# CLVS1, Clavesin-1, Homo sapiens

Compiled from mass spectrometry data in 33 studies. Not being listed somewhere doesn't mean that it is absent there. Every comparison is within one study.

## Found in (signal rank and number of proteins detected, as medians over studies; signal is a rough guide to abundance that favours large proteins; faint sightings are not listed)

  parietal cortex: rank 790 of 3700 (1 study)
  occipital cortex: rank 900 of 3800 (1 study)
  temporal lobe: rank 1300 of 3800 (1 study)
  brain: rank 1400 of 4300 (2 studies, 1300 to 1600)
  perirhinal cortex: rank 2100 of 4900 (1 study)
  CA1 region of hippocampus: rank 2200 of 5300 (1 study)
  hippocampal graft (Homo sapiens with Mus musculus): rank 2700 of 7600 (1 study)
  hippocampus: rank 2200 of 5000 (2 studies, 2200 to 2300)
  temporal cortex: rank 2200 of 4800 (2 studies, 2000 to 2400)
  entorhinal cortex: rank 2300 of 4800 (1 study)
  iPSC-derived dopaminergic neurons: rank 3100 of 8800 (1 study)
  cerebral cortex: rank 2600 of 5600 (3 studies, 1800 to 3500)
  pheochromocytoma cells: rank 2300 of 3600 (1 study)
  frontal lobe: rank 2000 of 2900 (1 study)
  iPSC-derived neurons: rank 3500 of 8100 (3 studies, 3300 to 4400)
  cortical organoids: rank 2900 of 5500 (2 studies, 2500 to 3400)
  iPSC-derived cortical neurons: rank 2800 of 4600 (1 study)
  medulloblastoma: rank 3800 of 8200 (1 study)
  medulloblastoma tumor: rank 3800 of 8300 (1 study)
  frontal cortex: rank 2700 of 4100 (3 studies, 890 to 3900)
  premotor cortex: rank 2600 of 3700 (1 study)
  induced neurons: rank 3900 of 8000 (2 studies, 3700 to 4200)
  white matter: rank 3700 of 6900 (1 study)
  dentate gyrus: rank 3100 of 4900 (1 study)
  substantia nigra: rank 3300 of 5200 (1 study)
  prefrontal cortex: rank 4400 of 8500 (1 study)
  double-positive cells: rank 3600 of 5800 (1 study)
  neurons: rank 3700 of 5800 (1 study)
  cerebral organoids: rank 4900 of 7800 (1 study)
  iPSC-derived neuronal cells: rank 5000 of 7600 (1 study)
  iPSC-derived neural cells: rank 5700 of 8300 (1 study)

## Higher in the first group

  cortical organoids (IDMA medium) vs undifferentiated iPSCs — 10-week cortical organoids differentiated from human induced pluripotent stem cells vs human induced pluripotent stem cells (UCLiOO017-A-1 line) — quantified only in IDMA organoid (n=3)
  cortical organoids (BrainPhys medium) vs undifferentiated iPSCs — 10-week cortical organoids differentiated from human induced pluripotent stem cells vs human induced pluripotent stem cells (UCLiOO017-A-1 line) — quantified only in BrainPhys organoid (n=3)
  day 3 of neuronal differentiation vs undifferentiated iPSCs — human KOLF2.1J iPSCs differentiated into neurons in culture — quantified only in day 3 (n=5)
  day 7 of neuronal differentiation vs undifferentiated iPSCs — human KOLF2.1J iPSCs differentiated into neurons in culture — quantified only in day 7 (n=5)
  day 10 of neuronal differentiation vs undifferentiated iPSCs — human KOLF2.1J iPSCs differentiated into neurons in culture — quantified only in day 10 (n=5)
  day 14 of neuronal differentiation vs undifferentiated iPSCs — human KOLF2.1J iPSCs differentiated into neurons in culture — quantified only in day 14 (n=5); this study has 2 more such comparisons
  retinoic acid then retinoic acid plus TPA in 10% FBS for 6 days vs undifferentiated — human SH-SY5Y neuroblastoma cells — 3.8x (n=3)
  retinoic acid then retinoic acid plus TPA in 3% FBS for 6 days vs undifferentiated — human SH-SY5Y neuroblastoma cells — 4.6x (n=3)
  day 60 vs day 40 — intact dorsal forebrain-enriched telencephalic organoids grown from human H9 embryonic stem cells — 1.7x (n=3)

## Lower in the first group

  Alzheimer's disease (Braak 4-6) vs non-demented controls (Braak 0-3) — frontal cortex tissue homogenates from human donors — 1.5x (n=30)
  cerebral amyloid angiopathy vs non-demented controls (Braak 0-3) — frontal cortex tissue homogenates from human donors — 2x (n=5)

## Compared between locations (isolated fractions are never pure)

  hSYN1::dTomato+ neurons vs SOX2::EGFP+ progenitors at day 60 — Homo sapiens — 2.1x higher (n=3)